**TGGT1_262400 – lipase in Toxoplasma gondii**

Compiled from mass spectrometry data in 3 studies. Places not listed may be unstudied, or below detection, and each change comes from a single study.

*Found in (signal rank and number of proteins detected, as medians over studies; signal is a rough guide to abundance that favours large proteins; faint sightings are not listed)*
  tachyzoites	#1500 of 4800 (2 studies, 1200 to 1800)
  cultured cells	#1400 of 2600 (1 study)

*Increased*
  Toxoplasma gondii GT1 tachyzoites purified from infected human foreskin fibroblast cultures; iron depletion (deferoxamine) vs control: 1.6x (n=3)